== Equus caballus EIF4G3 Eukaryotic translation initiation factor 4 gamma 3 [A0A3Q2HD95] ==

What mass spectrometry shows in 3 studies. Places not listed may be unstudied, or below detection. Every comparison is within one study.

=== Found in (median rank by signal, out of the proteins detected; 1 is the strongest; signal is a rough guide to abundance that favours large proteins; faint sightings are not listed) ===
  myofibroblasts: #1300 of 3200 (1 study)
  right atrium: #2800 of 4800 (1 study)
  superficial digital flexor tendon: #2800 of 4600 (1 study)
  deep digital flexor tendon: #2700 of 3900 (1 study)
  common digital extensor tendon: #2700 of 3800 (1 study)
  left atrium: #3000 of 4500 (1 study)
  right ventricle: #3000 of 4600 (1 study)
  left ventricle: #3100 of 4500 (1 study)